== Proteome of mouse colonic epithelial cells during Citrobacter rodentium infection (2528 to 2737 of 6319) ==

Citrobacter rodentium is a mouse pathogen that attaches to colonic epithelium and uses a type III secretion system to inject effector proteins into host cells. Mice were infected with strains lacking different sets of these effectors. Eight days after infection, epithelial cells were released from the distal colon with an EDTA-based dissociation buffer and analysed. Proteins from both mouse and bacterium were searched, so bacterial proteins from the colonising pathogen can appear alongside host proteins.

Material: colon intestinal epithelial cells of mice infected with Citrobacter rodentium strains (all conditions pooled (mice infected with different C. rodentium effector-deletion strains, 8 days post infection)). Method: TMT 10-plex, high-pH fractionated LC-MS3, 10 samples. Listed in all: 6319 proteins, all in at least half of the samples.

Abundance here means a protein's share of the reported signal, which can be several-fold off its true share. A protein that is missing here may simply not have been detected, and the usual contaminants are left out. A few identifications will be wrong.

gene name,protein id,name,matched species,share (ppm)
Mcm7,Q61881,DNA replication licensing factor MCM7,Mus musculus,92
Gorasp2,Q99JX3,Golgi reassembly-stacking protein 2,Mus musculus,92
B3galt6,Q91Z92,"Beta-1,3-galactosyltransferase 6",Mus musculus,92
Mcat,Q8R3F5,"Malonyl-CoA-acyl carrier protein transacylase, mitochondrial",Mus musculus,92
Lrrc40,Q9CRC8,Leucine-rich repeat-containing protein 40,Mus musculus,92
Psmb2,Q9R1P3,Proteasome subunit beta type-2,Mus musculus,92
Wdr82,Q8BFQ4,WD repeat-containing protein 82,Mus musculus,92
Cog4,Q8R1U1,Conserved oligomeric Golgi complex subunit 4,Mus musculus,91
Slc4a4,O88343,Electrogenic sodium bicarbonate cotransporter 1,Mus musculus,91
Pnkp,Q9JLV6,Bifunctional polynucleotide phosphatase/kinase,Mus musculus,91
Eny2,Q9JIX0,Transcription and mRNA export factor ENY2,Mus musculus,91
Arhgap21,Q6DFV3,Rho GTPase-activating protein 21,Mus musculus,91
Trip10,Q8CJ53,Cdc42-interacting protein 4,Mus musculus,91
Endog,O08600,"Endonuclease G, mitochondrial",Mus musculus,91
Hectd1,Q69ZR2,E3 ubiquitin-protein ligase HECTD1,Mus musculus,91
Hdhd5,Q91WM2,Haloacid dehalogenase-like hydrolase domain-containing 5,Mus musculus,91
Casp7,P97864,Caspase-7,Mus musculus,91
Elovl1,Q9JLJ5,Very long chain fatty acid elongase 1,Mus musculus,91
Tex2,Q6ZPJ0,Testis-expressed protein 2,Mus musculus,91
Slc12a9,Q99MR3,Solute carrier family 12 member 9,Mus musculus,91
Incenp,Q9WU62,Inner centromere protein,Mus musculus,91
Ddx50,Q99MJ9,ATP-dependent RNA helicase DDX50,Mus musculus,91
Snrpg,P62309,Small nuclear ribonucleoprotein G,Mus musculus,91
Ptpra,P18052,Receptor-type tyrosine-protein phosphatase alpha,Mus musculus,91
Ints7,Q7TQK1,Integrator complex subunit 7,Mus musculus,90
Isca1,Q9D924,"Iron-sulfur cluster assembly 1 homolog, mitochondrial",Mus musculus,90
H6pd,Q8CFX1,GDH/6PGL endoplasmic bifunctional protein,Mus musculus,90
Tmco3,Q8BH01,Transmembrane and coiled-coil domain-containing protein 3,Mus musculus,90
Cwc27,Q3TKY6,Spliceosome-associated protein CWC27 homolog,Mus musculus,90
Xdh,Q00519,Xanthine dehydrogenase/oxidase,Mus musculus,90
Aldh1l2,Q8K009,Mitochondrial 10-formyltetrahydrofolate dehydrogenase,Mus musculus,90
Marveld2,Q3UZP0,MARVEL domain-containing protein 2,Mus musculus,90
Nfic,P70255,Nuclear factor 1 C-type,Mus musculus,90
Csnk2a2,O54833,Casein kinase II subunit alpha',Mus musculus,90
Chmp3,Q9CQ10,Charged multivesicular body protein 3,Mus musculus,90
Acadsb,Q9DBL1,"Short/branched chain specific acyl-CoA dehydrogenase, mitochondrial",Mus musculus,90
Sipa1l1,Q8C0T5,Signal-induced proliferation-associated 1-like protein 1,Mus musculus,90
Znf598,Q80YR4,E3 ubiquitin-protein ligase ZNF598,Mus musculus,90
Gcat,O88986,"2-amino-3-ketobutyrate coenzyme A ligase, mitochondrial",Mus musculus,90
Gda,Q9R111,Guanine deaminase,Mus musculus,90
Asns,Q61024,Asparagine synthetase [glutamine-hydrolyzing],Mus musculus,89
Abcb10,Q9JI39,"ATP-binding cassette sub-family B member 10, mitochondrial",Mus musculus,89
Nol6,Q8R5K4,Nucleolar protein 6,Mus musculus,89
Max,P28574,Protein max,Mus musculus,89
Impdh2,P24547,Inosine-5'-monophosphate dehydrogenase 2,Mus musculus,89
Pex1,Q5BL07,Peroxisomal ATPase PEX1,Mus musculus,89
Cbr4,Q91VT4,3-oxoacyl-[acyl-carrier-protein] reductase,Mus musculus,89
Rrm1,P07742,Ribonucleoside-diphosphate reductase large subunit,Mus musculus,89
Pex19,Q8VCI5,Peroxisomal biogenesis factor 19,Mus musculus,89
Cd2bp2,Q9CWK3,CD2 antigen cytoplasmic tail-binding protein 2,Mus musculus,89
Tram1,Q91V04,Translocating chain-associated membrane protein 1,Mus musculus,89
Usp34,Q6ZQ93,Ubiquitin carboxyl-terminal hydrolase 34,Mus musculus,89
Ppil2,Q9D787,RING-type E3 ubiquitin-protein ligase PPIL2,Mus musculus,89
Csk,P41241,Tyrosine-protein kinase CSK,Mus musculus,89
Slc30a9,Q5IRJ6,"Proton-coupled zinc antiporter SLC30A9, mitochondrial",Mus musculus,89
Trappc11,B2RXC1,Trafficking protein particle complex subunit 11,Mus musculus,89
Pam16,Q9CQV1,Mitochondrial import inner membrane translocase subunit TIM16,Mus musculus,89
Faah,O08914,Fatty-acid amide hydrolase 1,Mus musculus,89
Gaa,P70699,Lysosomal alpha-glucosidase,Mus musculus,89
Efl1,Q8C0D5,Elongation factor-like GTPase 1,Mus musculus,89
Vps29,Q9QZ88,Vacuolar protein sorting-associated protein 29,Mus musculus,89
Cdk9,Q99J95,Cyclin-dependent kinase 9,Mus musculus,89
Ddx10,Q80Y44,Probable ATP-dependent RNA helicase DDX10,Mus musculus,89
Xpnpep1,Q6P1B1,Xaa-Pro aminopeptidase 1,Mus musculus,89
Crot,Q9DC50,Peroxisomal carnitine O-octanoyltransferase,Mus musculus,89
Pogz,Q8BZH4,Pogo transposable element with ZNF domain,Mus musculus,89
Prxl2a,Q9CYH2,Peroxiredoxin-like 2A,Mus musculus,89
Fgfbp1,O70514,Fibroblast growth factor-binding protein 1,Mus musculus,89
Tmem63a,Q91YT8,Mechanosensitive cation channel TMEM63A,Mus musculus,89
Mrps16,Q9CPX7,Small ribosomal subunit protein bS16m,Mus musculus,88
Pdcd6,P12815,Programmed cell death protein 6,Mus musculus,88
Prkaca,P05132,cAMP-dependent protein kinase catalytic subunit alpha,Mus musculus,88
S100a13,P97352,Protein S100-A13,Mus musculus,88
Yars2,Q8BYL4,"Tyrosine--tRNA ligase, mitochondrial",Mus musculus,88
Mpdu1,Q9R0Q9,Mannose-P-dolichol utilization defect 1 protein,Mus musculus,88
Atad2,Q8CDM1,ATPase family AAA domain-containing protein 2,Mus musculus,88
Flnc,Q8VHX6,Filamin-C,Mus musculus,88
Nacc1,Q7TSZ8,Nucleus accumbens-associated protein 1,Mus musculus,88
Pgm1,Q9D0F9,Phosphoglucomutase-1,Mus musculus,88
Wdr11,Q8K1X1,WD repeat-containing protein 11,Mus musculus,88
Ttc39a,A2ACP1,Tetratricopeptide repeat protein 39A,Mus musculus,88
Tmed3,Q78IS1,Transmembrane emp24 domain-containing protein 3,Mus musculus,88
Thbs4,Q9Z1T2,Thrombospondin-4,Mus musculus,88
Kiaa0319l,Q8K135,Dyslexia-associated protein KIAA0319-like protein,Mus musculus,88
Mrpl22,Q8BU88,Large ribosomal subunit protein uL22m,Mus musculus,87
Dcaf7,P61963,DDB1- and CUL4-associated factor 7,Mus musculus,87
Znf800,Q0VEE6,Zinc finger protein 800,Mus musculus,87
Chd1,P40201,Chromodomain-helicase-DNA-binding protein 1,Mus musculus,87
Dhrs9,Q58NB6,Dehydrogenase/reductase SDR family member 9,Mus musculus,87
Mre11,Q61216,Double-strand break repair protein MRE11,Mus musculus,87
Nploc4,P60670,Nuclear protein localization protein 4 homolog,Mus musculus,87
Utp18,Q5SSI6,U3 small nucleolar RNA-associated protein 18 homolog,Mus musculus,87
Pdcl3,Q8BVF2,Phosducin-like protein 3,Mus musculus,87
Rps26,P62855,Small ribosomal subunit protein eS26,Mus musculus,87
Pptc7,Q6NVE9,Protein phosphatase PTC7 homolog,Mus musculus,87
Exoc2,Q9D4H1,Exocyst complex component 2,Mus musculus,87
Mindy1,Q76LS9,Ubiquitin carboxyl-terminal hydrolase MINDY-1,Mus musculus,87
Sf3b5,Q923D4,Splicing factor 3B subunit 5,Mus musculus,87
Armc1,Q9D7A8,Armadillo repeat-containing protein 1,Mus musculus,87
Mboat7,Q8CHK3,Membrane-bound acylglycerophosphatidylinositol O-acyltransferase MBOAT7,Mus musculus,87
Sult1d1,Q3UZZ6,Sulfotransferase 1 family member D1,Mus musculus,87
Cox14,Q8BH51,Cytochrome c oxidase assembly protein COX14,Mus musculus,87
Coq3,Q8BMS4,"Ubiquinone biosynthesis O-methyltransferase, mitochondrial",Mus musculus,86
Setd3,Q91WC0,Actin-histidine N-methyltransferase,Mus musculus,86
Tial1,P70318,Nucleolysin TIAR,Mus musculus,86
Ctps2,P70303,CTP synthase 2,Mus musculus,86
Fhit,O89106,Bis(5'-adenosyl)-triphosphatase,Mus musculus,86
Kiaa2013,Q91X21,Uncharacterized protein KIAA2013,Mus musculus,86
Crk,Q64010,Adapter molecule crk,Mus musculus,86
Serinc3,Q9QZI9,Serine incorporator 3,Mus musculus,86
Rfc3,Q8R323,Replication factor C subunit 3,Mus musculus,86
Usp19,Q3UJD6,Ubiquitin carboxyl-terminal hydrolase 19,Mus musculus,86
Vamp7,P70280,Vesicle-associated membrane protein 7,Mus musculus,86
Rpl22l1,Q9D7S7,Ribosomal protein eL22-like 1,Mus musculus,86
Nom1,Q3UFM5,Nucleolar MIF4G domain-containing protein 1,Mus musculus,86
Ccdc86,Q9JJ89,Coiled-coil domain-containing protein 86,Mus musculus,86
Hprt1,P00493,Hypoxanthine-guanine phosphoribosyltransferase,Mus musculus,86
Fam3a,Q9D8T0,Protein FAM3A,Mus musculus,86
Ccn3,Q64299,CCN family member 3,Mus musculus,86
Rpl37a,P61514,Large ribosomal subunit protein eL43,Mus musculus,85
Elmo3,Q8BYZ7,Engulfment and cell motility protein 3,Mus musculus,85
Ccnk,O88874,Cyclin-K,Mus musculus,85
Ccnt1,Q9QWV9,Cyclin-T1,Mus musculus,85
Lrch1,P62046,Leucine-rich repeat and calponin homology domain-containing protein 1,Mus musculus,85
Slu7,Q8BHJ9,Pre-mRNA-splicing factor SLU7,Mus musculus,85
Sting1,Q3TBT3,Stimulator of interferon genes protein,Mus musculus,85
Sf3a2,Q62203,Splicing factor 3A subunit 2,Mus musculus,85
Cog2,Q921L5,Conserved oligomeric Golgi complex subunit 2,Mus musculus,85
Lsm14a,Q8K2F8,Protein LSM14 homolog A,Mus musculus,85
Gstm2,P15626,Glutathione S-transferase Mu 2,Mus musculus,85
Erlec1,Q8VEH8,Endoplasmic reticulum lectin 1,Mus musculus,85
Decr2,Q9WV68,"Peroxisomal 2,4-dienoyl-CoA reductase [(3E)-enoyl-CoA-producing]",Mus musculus,85
Seh1l,Q8R2U0,Nucleoporin SEH1,Mus musculus,85
Nkrf,Q8BY02,NF-kappa-B-repressing factor,Mus musculus,85
Maip1,Q8BHE8,"m-AAA protease-interacting protein 1, mitochondrial",Mus musculus,85
Pglyrp1,O88593,Peptidoglycan recognition protein 1,Mus musculus,85
Ube2l3,P68037,Ubiquitin-conjugating enzyme E2 L3,Mus musculus,85
Phf14,Q9D4H9,PHD finger protein 14,Mus musculus,85
Kif1c,O35071,Kinesin-like protein KIF1C,Mus musculus,85
Znf326,O88291,DBIRD complex subunit ZNF326,Mus musculus,84
Itsn2,Q9Z0R6,Intersectin-2,Mus musculus,84
Pi4k2a,Q2TBE6,Phosphatidylinositol 4-kinase type 2-alpha,Mus musculus,84
Sema4b,Q62179,Semaphorin-4B,Mus musculus,84
Ogfr,Q99PG2,Opioid growth factor receptor,Mus musculus,84
Pak1,O88643,Serine/threonine-protein kinase PAK 1,Mus musculus,84
Kyat3,Q71RI9,Kynurenine--oxoglutarate transaminase 3,Mus musculus,84
Ddah1,Q9CWS0,"N(G),N(G)-dimethylarginine dimethylaminohydrolase 1",Mus musculus,84
Rnmt,Q9D0L8,mRNA cap guanine-N(7) methyltransferase,Mus musculus,84
D17h6s53e,Q9Z1R4,Uncharacterized protein C6orf47 homolog,Mus musculus,84
Capg,P24452,Macrophage-capping protein,Mus musculus,84
Vps45,P97390,Vacuolar protein sorting-associated protein 45,Mus musculus,84
Sh3glb1,Q9JK48,Endophilin-B1,Mus musculus,84
Tbc1d15,Q9CXF4,TBC1 domain family member 15,Mus musculus,84
Tm7sf2,Q71KT5,Delta(14)-sterol reductase TM7SF2,Mus musculus,84
Chmp2b,Q8BJF9,Charged multivesicular body protein 2b,Mus musculus,84
Hars1,Q61035,"Histidine--tRNA ligase, cytoplasmic",Mus musculus,84
Dhcr7,O88455,7-dehydrocholesterol reductase,Mus musculus,84
Smarca2,Q6DIC0,SWI/SNF-related matrix-associated actin-dependent regulator of chromatin subfamily A member 2,Mus musculus,84
Psmd7,P26516,26S proteasome non-ATPase regulatory subunit 7,Mus musculus,84
Gpc4,P51655,Glypican-4,Mus musculus,84
Tgfbi,P82198,Transforming growth factor-beta-induced protein ig-h3,Mus musculus,84
Acp5,Q05117,Tartrate-resistant acid phosphatase type 5,Mus musculus,84
Wasl,Q91YD9,Actin nucleation-promoting factor WASL,Mus musculus,84
Sfxn5,Q925N0,Sideroflexin-5,Mus musculus,83
Nol11,Q8BJW5,Nucleolar protein 11,Mus musculus,83
Wdr12,Q9JJA4,Ribosome biogenesis protein WDR12,Mus musculus,83
Myo19,Q5SV80,Unconventional myosin-XIX,Mus musculus,83
Nhp2,Q9CRB2,H/ACA ribonucleoprotein complex subunit 2,Mus musculus,83
Lamp1,P11438,Lysosome-associated membrane glycoprotein 1,Mus musculus,83
Eci2,Q9WUR2,Enoyl-CoA delta isomerase 2,Mus musculus,83
Slc2a1,P17809,"Solute carrier family 2, facilitated glucose transporter member 1",Mus musculus,83
Reep3,Q99KK1,Receptor expression-enhancing protein 3,Mus musculus,83
Nr3c1,P06537,Glucocorticoid receptor,Mus musculus,83
Capn13,Q3UW68,Calpain-13,Mus musculus,83
Ppp6c,Q9CQR6,Serine/threonine-protein phosphatase 6 catalytic subunit,Mus musculus,83
Rtf1,A2AQ19,RNA polymerase-associated protein RTF1 homolog,Mus musculus,83
Pak4,Q8BTW9,Serine/threonine-protein kinase PAK 4,Mus musculus,83
Stmn1,P54227,Stathmin,Mus musculus,83
Ppt1,O88531,Palmitoyl-protein thioesterase 1,Mus musculus,83
Nfu1,Q9QZ23,"NFU1 iron-sulfur cluster scaffold homolog, mitochondrial",Mus musculus,83
Chmp5,Q9D7S9,Charged multivesicular body protein 5,Mus musculus,83
Ceacam20,Q9D2Z1,Cell adhesion molecule CEACAM20,Mus musculus,83
Ppp1r1b,Q60829,Protein phosphatase 1 regulatory subunit 1B,Mus musculus,83
Ythdf2,Q91YT7,YTH domain-containing family protein 2,Mus musculus,83
Lgals9,O08573,Galectin-9,Mus musculus,82
Zc3h14,Q8BJ05,Zinc finger CCCH domain-containing protein 14,Mus musculus,82
Cystm1,Q8K353,Cysteine-rich and transmembrane domain-containing protein 1,Mus musculus,82
Mrps2,Q924T2,Small ribosomal subunit protein uS2m,Mus musculus,82
Parp4,E9PYK3,Protein mono-ADP-ribosyltransferase PARP4,Mus musculus,82
aceF,D2THC6,Acetyltransferase component of pyruvate dehydrogenase complex,Citrobacter rodentium,82
Rer1,Q9CQU3,Protein RER1,Mus musculus,82
Mepce,Q8K3A9,7SK snRNA methylphosphate capping enzyme,Mus musculus,82
Prrc1,Q3UPH1,Protein PRRC1,Mus musculus,82
Trnt1,Q8K1J6,"CCA tRNA nucleotidyltransferase 1, mitochondrial",Mus musculus,82
Rasef,Q5RI75,Ras and EF-hand domain-containing protein homolog,Mus musculus,82
Chchd6,Q91VN4,MICOS complex subunit Mic25,Mus musculus,82
Kmt2d,Q6PDK2,Histone-lysine N-methyltransferase 2D,Mus musculus,82
Sae1,Q9R1T2,SUMO-activating enzyme subunit 1,Mus musculus,82
Sema4g,Q9WUH7,Semaphorin-4G,Mus musculus,82
H2bc26,Q8CGP0,Histone H2B type 3-B,Mus musculus,82
Plbd1,Q8VCI0,Phospholipase B-like 1,Mus musculus,82
Lypla2,Q9WTL7,Acyl-protein thioesterase 2,Mus musculus,82
Fis1,Q9CQ92,Mitochondrial fission 1 protein,Mus musculus,82
Sqle,P52019,Squalene monooxygenase,Mus musculus,82
Cox15,Q8BJ03,Heme A synthase COX15,Mus musculus,82
Exosc7,Q9D0M0,Exosome complex exonuclease RRP42,Mus musculus,82
Stau1,Q9Z108,Double-stranded RNA-binding protein Staufen homolog 1,Mus musculus,81
Thumpd1,Q99J36,THUMP domain-containing protein 1,Mus musculus,81
Nos2,P29477,"Nitric oxide synthase, inducible",Mus musculus,81
Znf687,Q9D2D7,Zinc finger protein 687,Mus musculus,81